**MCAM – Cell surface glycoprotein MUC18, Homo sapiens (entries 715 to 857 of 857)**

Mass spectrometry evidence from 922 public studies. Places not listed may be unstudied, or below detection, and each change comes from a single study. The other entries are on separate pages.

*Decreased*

neoplastic parenchyma vs histologically healthy acinar parenchyma [microdissected parenchymal regions of pancreas from pancreatic ductal adenocarcinoma patients]: 2.3x (n=9)
YRDC knockdown vs control knockdown, both in high threonine medium [human GSC456 glioblastoma stem cells]: 1.6x (n=4)
MERS-CoV infection (24 h) vs mock [human Huh7 hepatoma cells]: 1.3x (n=3)
10 µM DUBTAC A1 (48 h) vs DMSO [human Huh7 cells]: 2.4x (n=3)
Inflachromene (5 days) vs untreated [proliferative early-passage human IMR90 lung fibroblasts]: 2.3x (n=3)
replicative senescence vs proliferative cells [human IMR90 lung fibroblasts]: 1.5x (n=4)
replicative senescence vs proliferative, both treated with 8 uM Bortezomib for 4 h [human IMR90 lung fibroblasts]: 1.5x (n=4)
induced hepatocytes vs iPSCs, both control [induced hepatocytes differentiated from human iPSCs in culture vs human induced pluripotent stem cells]: 4.8x (n=5)
day 1 vs day 0 of neuronal differentiation [H9 human embryonic stem cells differentiating into induced neurons by NGN2 induction]: 1.4x (n=2)
day 2 vs day 0 of neuronal differentiation [H9 human embryonic stem cells differentiating into induced neurons by NGN2 induction]: 1.3x (n=2)
day 7 of neuronal induction vs undifferentiated iPSCs [human iPSC-derived cells carrying doxycycline-inducible NGN2, cultured feeder-free]: 4.6x (n=3)
day 17 of differentiation vs day 0 [human induced pluripotent stem cells differentiated into keratinocytes in culture]: 2.1x (n=5)
HSV-1 (MOI 1, 5 days) vs mock infection [human iPSC-derived (KOLF2.1J) neurons differentiated for 21 days]: 1.6x (n=3)
RUNX1 depletion vs control [RNA-crosslinked protein interphase (OOPS) from human KU812 cells]: 2.5x (n=3)
liver metastasis vs normal adjacent colon mucosa [liver tissue of patients with metastatic colorectal cancer vs colon tissue of patients with metastatic colorectal cancer]: 4.9x (n=4)
lung adenocarcinoma vs matched adjacent normal lung [surgically resected lung tissue from lung adenocarcinoma patients]: 6.9x (n=22)
lung tumor vs normal tumor-adjacent tissue [lung tissue of non-small cell lung cancer patients]: 2.8x (n=25)
BMH-21 (18 h) vs untreated [human MDA-MB-231 breast cancer cells]: 1.6x (n=5)
extracellular ORF8 (48 h) vs mock [human monocyte-derived M1 macrophages (M-CSF differentiated, then LPS and IFN-γ for 2 days)]: 2x (n=3)
IGF1 supplementation vs none, day 10 of differentiation [primary human myotubes differentiated in culture from skeletal muscle myoblasts in serum-free medium]: 1.5x (n=4)
day 10 vs day 1 of differentiation, without IGF1 [primary human myotubes differentiated in culture from skeletal muscle myoblasts in serum-free medium]: 1.7x (n=4)
day 10 vs day 1 of differentiation, with IGF1 [primary human myotubes differentiated in culture from skeletal muscle myoblasts in serum-free medium]: 2.4x (n=4)
day 8 vs day 0 of neuronal induction, 2D culture [human ReNcell neural stem cells differentiated into neurons]: 1.5x (n=2)
day 18 vs day 0 of neuronal induction, 2D culture [human ReNcell neural stem cells differentiated into neurons]: 1.7x (n=2)
10 µM TBBPA vs DMSO (8 days) [in vitro differentiated human SGBS adipocytes]: 1.7x (n=4)
10 µM TCBPA vs DMSO (8 days) [in vitro differentiated human SGBS adipocytes]: 1.7x (n=4)
differentiated vs undifferentiated, wild type [human SH-SY5Y neuroblastoma cells]: 1.8x (n=3)
periprosthetic joint infection vs non-infectious arthroplasty failure [sonicate fluid from arthroplasty components removed at revision surgery from people]: 2.8x (n=24)
SW620 vs SW480 cells [human SW620 colorectal adenocarcinoma cells vs human SW480 colorectal adenocarcinoma cells]: 1.6x (n=3)
day 90 vs day 60 [intact dorsal forebrain-enriched telencephalic organoids grown from human H9 embryonic stem cells]: 1.4x (n=3)
2% DMSO vs N2B27 medium without DMSO [human naive pluripotent stem cells differentiated in 2D culture toward trophectoderm]: 2.1x
temozolomide for 21 days vs untreated [human U251 glioblastoma cells under continuous temozolomide treatment]: 1.6x (n=5)
CPSF6 knockdown vs non-silencing control, both at 37 °C [human U-2 OS osteosarcoma cells]: 2.2x (n=4)
CPSF6 knockdown vs non-silencing control, both at 32 °C [human U-2 OS osteosarcoma cells]: 2.2x (n=4)
CPSF6 knockdown vs non-silencing control, both at 39 °C [human U-2 OS osteosarcoma cells]: 2.7x (n=4)
CKD stage 3 vs healthy controls [urine of adult people]: 2.2x (n=6)
CKD stage 5 vs healthy controls [urine of adult people]: 7.3x (n=6)
CKD stage 5 vs CKD stage 1 [urine of adult people]: 3.8x (n=9)
Crohn's disease vs healthy controls [urine of human adults]: 1.7x (n=50)
Crohn's disease vs ulcerative colitis [urine of human adults]: 1.7x (n=50)
recipients 4 weeks after transplantation vs donors before transplantation [urine of people in living kidney transplantation]: 2.8x (n=23)
1 nM R1881 for 28 h vs DMSO [human VCaP prostate cancer cells after 2 days in hormone-deprived medium]: 1.6x (n=3)

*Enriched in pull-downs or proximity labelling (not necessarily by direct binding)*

mycBirA*-Rab11a vs mycBirA* alone [streptavidin pull-downs from human A2780 ovarian cancer cells expressing mycBirA*]: quantified only in Rab11a (n=4)
mycBirA*-Rab25 vs mycBirA* alone [streptavidin pull-downs from human A2780 ovarian cancer cells expressing mycBirA*]: quantified only in Rab25 (n=4)
wild-type KRAS PhastID pull-down vs no-bait control [PhastID proximity-labeling streptavidin pull-downs from human A549 cells]: 72x (n=3)
KRAS G12C PhastID pull-down vs no-bait control [PhastID proximity-labeling streptavidin pull-downs from human A549 cells]: 99x (n=3)
KRAS G12D PhastID pull-down vs no-bait control [PhastID proximity-labeling streptavidin pull-downs from human A549 cells]: 110x (n=3)
KRAS G12V PhastID pull-down vs no-bait control [PhastID proximity-labeling streptavidin pull-downs from human A549 cells]: 100x (n=3)
CD9-TurboID vs cytosolic TurboID, 30 min biotin [streptavidin pull-downs of biotinylated proteins from CD9-knockout human A549 lung epithelial cells]: quantified only in CD9 uninfected 30 min (n=3)
CD9-TurboID vs cytosolic TurboID, 60 min biotin [streptavidin pull-downs of biotinylated proteins from CD9-knockout human A549 lung epithelial cells]: quantified only in CD9 uninfected 60 min (n=3)
CD9-TurboID vs cytosolic TurboID, 240 min biotin [streptavidin pull-downs of biotinylated proteins from CD9-knockout human A549 lung epithelial cells]: quantified only in CD9 uninfected 240 min (n=3)
anti-PD-L1 proximity biotinylation pull-down vs IgG1 isotype control [streptavidin pull-downs of surface proximity-biotinylated proteins from human BLM melanoma cells]: 5x (n=3)
biotin vs no biotin in MyrPalm-BirA* cells [streptavidin pull-downs from human cells expressing MyrPalm-BirA*]: quantified only in MyrPalm plus biotin (n=4)
MyrPalm-BirA* with biotin vs non-targeted BirA* [streptavidin pull-downs from human cells expressing MyrPalm-BirA* vs streptavidin pull-downs from human cells expressing BirA*]: quantified only in MyrPalm plus biotin (n=3)
biotin vs no biotin in MyrPalm-BirA* cells [streptavidin pull-downs from sucrose-gradient fractions of human cells expressing MyrPalm-BirA*]: quantified only in MyrPalm plus biotin (n=3)
MyrPalm-BirA* with biotin vs non-targeted BirA* [streptavidin pull-downs from sucrose-gradient fractions of human cells expressing MyrPalm-BirA* vs streptavidin pull-downs from sucrose-gradient fractions of human cells expressing BirA*]: quantified only in MyrPalm plus biotin (n=2)
Kir2.1 wild-type BioID vs transmembrane control BioID [BirA*-FLAG bait BioID streptavidin pull-downs from human Flp-In T-REx 293 cells]: 32x (n=3)
Kir2.1 Δ314-315 mutant BioID vs transmembrane control BioID [BirA*-FLAG bait BioID streptavidin pull-downs from human Flp-In T-REx 293 cells]: 4.5x (n=3)
EPHB6-BirA*-FLAG pull-down vs YFP-BirA*-FLAG control [streptavidin pull-downs from human Flp-In T-REx HEK293 cells expressing BirA* fusion proteins, treated with tetracycline and biotin]: quantified only in EPHB6 bait (n=3)
TurboID-CFTR WT pull-down vs non-transfected cells [streptavidin pull-downs of biotinylated proteins from human HEK293 cells]: quantified only in TurboID-CFTR WT (n=4)
LYN-miniTurbo pull-down vs GFP-miniTurbo, both DMSO [streptavidin pull-downs of miniTurbo proximity labelling in human Flp-In T-REx 293 cells]: 16x (n=3)
TurboID-TMEM192 vs cytosolic TurboID-NES, both after starvation and replenishment [streptavidin pull-downs of biotinylated proteins from human Flp-In T-REx 293 cells expressing TurboID fusions]: quantified only in TMEM192 replenished (n=3)
GlcNAz labeling vs no GlcNAz [GlcNAz click-chemistry pull-downs from human HEK293T cells]: 4.5x (n=3)
biotinylated glycoproteins vs non-biotinylated background, parental cells [cell surface of human 293T cells]: 220x (n=4)
biotinylated glycoproteins vs non-biotinylated background, TECPR2 mutant cells [cell surface of human 293T cells]: 1200x (n=4)
miniTurbo-CSNK1G1 (30 min biotin) vs miniTurbo-V5 alone (60 min biotin) [streptavidin pull-downs from human HEK293T cells]: quantified only in CK1γ1 bait (n=3)
miniTurbo-CSNK1G3 (30 min biotin) vs miniTurbo-V5 alone (60 min biotin) [streptavidin pull-downs from human HEK293T cells]: quantified only in CK1γ3 bait (n=3)
YnPal probe vs palmitic acid control [NeutrAvidin pull-downs of clicked lipid-probe-labelled proteins from human HEK293T cells]: quantified only in YnPal wild type (n=2)
alk-16 labelling vs DMSO, both hydroxylamine eluted [click chemistry streptavidin pull-downs (hydroxylamine eluted) from human HEK293T cells]: quantified only in alk-16 (n=3)
TurboID-TMEM120A vs TurboID-NES [streptavidin pull-downs from ER membrane fractions of human HEK293T cells treated with oleic acid]: 11x (n=3)
EPHA2-BirA*-FLAG BioID vs YFP-BirA*-FLAG control [streptavidin pull-downs from human HEK293 T-REx cells expressing BirA*-FLAG fusions, induced with tetracycline and treated with biotin]: quantified only in EPHA2 BioID (n=3)
mEGFP-SEC22B pull-down vs mEGFP alone pull-down [GFP-Trap pull-downs from lentivirally transduced human HUVECs]: 7.4x (n=3)
hydroxylamine-treated vs no-hydroxylamine control, oleic acid-treated cells [acyl-biotin exchange pull-downs from human umbilical vein endothelial cells (HUVEC)]: quantified only in OA +HA (n=2)
StcE E447D pull-down vs unenriched lysate [StcE E447D mucin pull-downs from human K562 leukemia cell lysate vs human K562 leukemia cell lysate]: 29x (n=3)
BLK-miniTurbo pull-down vs GFP-miniTurbo, both DMSO [streptavidin pull-downs of miniTurbo proximity labelling in human KBM7 cells]: 3x (n=3)
TLR7 probe vs IgG control [streptavidin pull-downs of cell-surface proximity-labelled human MEL562 melanoma cells]: 8.1x (n=3)
MCAM-BirA*-HA pull-down vs Lyn11-BirA*-HA pull-down [BioID streptavidin pull-downs from human melanoma cells]: 2.9x (n=3)
TYK2-TurboID vs TurboID-GFP-NES, no IFN-α2 [streptavidin pull-downs of biotinylated proteins from human MRC-5/hTERT lung fibroblasts expressing TurboID fusions]: 11x (n=3)
TYK2-TurboID vs TurboID-GFP-NES, both with IFN-α2 for 20 min [streptavidin pull-downs of biotinylated proteins from human MRC-5/hTERT lung fibroblasts expressing TurboID fusions]: 10x (n=3)
TYK2-TurboID vs TurboID-GFP-NES, both with IFN-α2 for 120 min [streptavidin pull-downs of biotinylated proteins from human MRC-5/hTERT lung fibroblasts expressing TurboID fusions]: 7.9x (n=3)
StcE E447D pull-down vs unenriched lysate [StcE E447D mucin pull-downs from human OVCAR-3 ovarian cancer cell lysate vs human OVCAR-3 ovarian cancer cell lysate]: 620x (n=3)
BirA*-KRasG12V pull-down vs BirA* alone, cells on plastic dishes [streptavidin pull-downs from a human pancreatic cell line (KP4, Suit-2 or h6c7) expressing BirA* constructs]: quantified only in KRas plastic (n=3)
endocytosed biotinylated capture vs control capture, hypoxia [streptavidin pull-downs from patient-derived glioblastoma culture U3047MG]: 5.5x (n=3)
surface-biotinylated capture vs control capture, hypoxia [streptavidin pull-downs from patient-derived glioblastoma culture U3017MG]: 7x (n=3)
StcE E447D pull-down vs unenriched lysate [StcE E447D mucin pull-downs from human SK-BR-3 breast cancer cell lysate vs human SK-BR-3 breast cancer cell lysate]: 720x (n=3)
surface-biotinylated capture vs control capture, normoxia [streptavidin pull-downs from human U87MG glioma cells]: 30x (n=3)
surface-biotinylated capture vs control capture, hypoxia [streptavidin pull-downs from human U87MG glioma cells]: 23x (n=3)
endocytosed biotinylated capture vs control capture, normoxia [streptavidin pull-downs from human U87MG glioma cells]: 10x (n=3)
endocytosed biotinylated capture vs control capture, hypoxia [streptavidin pull-downs from human U87MG glioma cells]: 12x (n=3)
FRS2-APEX2 pull-down vs FRS2-mNeonGreen no-APEX control, in serum-free medium [streptavidin pull-downs of biotin-phenol-labeled proteins from human UW228 medulloblastoma cells expressing FRS2 fusions]: quantified only in APEX2 serum-free (n=3)

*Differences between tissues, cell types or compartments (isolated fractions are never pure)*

adipocyte-fraction EVs vs stromal vascular fraction EVs [Homo sapiens extracellular vesicles]: 28x higher (n=11)
primary adipocytes vs stromal vascular fraction [Homo sapiens]: 4x higher (n=7)
anion exchange early peak vs protein extract [guanidine-HCl extracts of thoracic aortic aneurysm tissue from patients]: 1.8x higher (n=3)
extracellular vesicles vs neat plasma [Homo sapiens blood plasma]: 2.2x higher (n=2, technical repeats)
immune-enriched vs tumor-enriched cellular neighborhood [archival FFPE triple-negative breast cancer tissue, laser-microdissected cellular neighborhoods]: 4.4x lower (n=4)
P1 subpopulation vs unfractionated bulk sEVs [Homo sapiens cardiac progenitor cells extracellular vesicles]: 2.5x higher (n=4)
P1 vs P2 subpopulation [small extracellular vesicles from human cardiac progenitor cell cultures, SEC-separated]: 2.2x higher (n=4)
P3 vs P2 subpopulation [small extracellular vesicles from human cardiac progenitor cell cultures, SEC-separated]: 1.9x lower (n=4)
artery vs adjacent parenchyma, non-demented control [Homo sapiens]: 3.3x higher (n=4)
isolated cerebral vessels vs bulk cortical tissue [cortical brain tissue of healthy adult humans]: 3x higher (n=4)
extracellular vesicles vs input CSF [Homo sapiens cerebrospinal fluid]: 3.3x lower (n=2, technical repeats)
cortical plate vs ventricular zone [microdissected layers of human developing neocortex]: 4.8x lower (n=4, technical repeats)
epithelium overlying fibroblastic foci vs IPF alveoli [laser-capture microdissected formalin-fixed lung tissue from humans]: 2.8x lower (n=11)
fibroblasts vs embryonic stem cells [Homo sapiens]: 2.7x lower (n=3)
fibroblasts vs iPSCs [Homo sapiens]: 1.4x higher (n=3)
foreskin fibroblasts vs H9 embryonic stem cells [Homo sapiens]: 1.7x higher (n=3)
plasma membrane vs crude membrane in HBMEC/ciB cells [Homo sapiens HBMEC/ciB cells]: 1.6x higher (n=3)
HBMEC/ciB vs hCMEC/D3 plasma membrane [Homo sapiens plasma membrane]: 3.7x higher (n=3)
plasma membrane vs crude membrane in hCMEC/D3 cells [Homo sapiens hCMEC/D3 cells]: 1.7x higher (n=3)
immortalized HCMEC/D3 cells vs primary HBMVEC [Homo sapiens]: 6x lower (n=3)
HCT116 vs HCT15 cells, both with BSA vehicle [Homo sapiens]: quantified only in HCT116 BSA (n=6)
microsomes vs cell lysate [human HEK293T cells expressing cleavable epitope-tagged SEC61b]: 1.6x higher (n=3)
HepG2 cells vs PH5CH hepatocytes [Homo sapiens]: 4x lower (n=3)
HLE cells vs PH5CH hepatocytes [Homo sapiens]: 19x lower (n=3)
HT-29 cells vs iPSCs [Homo sapiens]: 3.3x lower (n=3)
HUVECs vs iPSCs [Homo sapiens]: 92x higher (n=3)
KURAMOCHI vs OVSAHO cells [Homo sapiens]: 4.2x higher (n=6)
KURAMOCHI vs NIHOVCAR3 cells [Homo sapiens]: 4.2x higher (n=6)
left atrium vs left ventricle [human heart tissue biopsies from patients undergoing mitral valve surgery]: 2.1x higher (n=3)
blood vessels vs alveoli [laser-microdissected formalin-fixed paraffin-embedded lung sections from people with idiopathic pulmonary fibrosis]: 5.8x higher (n=3)
MoVes vs small EVs [extracellular vesicles from human MDA-MB-231 breast cancer cells]: 1.6x lower (n=3)
extracellular vesicle fraction vs soluble factor fraction [serum-free conditioned medium of human MRC5 lung fibroblasts]: 3.1x higher (n=5)
nucleus vs whole cell input [human neural stem cells]: 1.8x higher (n=4)
nucleus vs cytosol [human neural stem cells]: 2.6x higher (n=4)
stroma vs tumor epithelium [Homo sapiens]: 6.9x higher (n=15)
RKO cells vs iPSCs [Homo sapiens]: 18x lower (n=3)
RS4;11 B-ALL cells vs EBV B lymphoblastoid cells [Homo sapiens cell surface]: 11x higher (n=3)
SCC-25 cells vs HSC-6 cells [Homo sapiens]: quantified only in SCC-25 (n=3)
skull vs pelvis [Homo sapiens]: 1.6x higher (n=15)
skull vs vertebra [Homo sapiens]: 1.7x higher (n=15)
tumor cell compartment vs stroma compartment, primary tumor [Homo sapiens]: 8x lower (n=12)
subacromial bursa vs supraspinatus tendon [Homo sapiens]: 3.8x higher (n=7)
small extracellular vesicles vs cell lysate [human SW480 colorectal cancer cells]: quantified only in SW480 sEV (n=3)
large extracellular vesicles vs cell lysate [human SW480 colorectal cancer cells]: quantified only in SW480 lEV (n=3)
small membrane-bound remnants vs cell lysate [human SW480 colorectal cancer cells]: quantified only in SW480 sMB-R (n=3)
small extracellular vesicles vs cell lysate [human SW620 colorectal cancer cells]: quantified only in SW620 sEV (n=3)
fibroblast-like synoviocytes vs mesenchymal stromal cells [Homo sapiens]: 20x lower (n=5)
extracellular vesicles vs whole cell lysate [Homo sapiens trophectoderm stem cells]: 23x higher (n=6)
whole adipose tissue vs stromal vascular fraction [Homo sapiens]: 3.5x higher (n=7)

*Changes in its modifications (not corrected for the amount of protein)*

K398 acetylation (P43121): HDAC3 knockout with catalytically inactive HDAC3 vs wild type [human HAP1 cells]: 1.6x higher (n=3)
S603 phosphorylation (P43121): 2 µM rosiglitazone vs solvent control [differentiated human SGBS adipocytes at day 12]: quantified only in rosiglitazone (n=4)
S606 phosphorylation (P43121): RICTOR shRNA vs scrambled shRNA, both not irradiated [human ACHN kidney cancer cells with RICTOR shRNA vs human ACHN kidney cancer cells with scrambled shRNA]: 2.1x lower (n=4)
T599 phosphorylation (P43121): 2 µM rosiglitazone vs solvent control [differentiated human SGBS adipocytes at day 12]: 7.2x higher (n=4)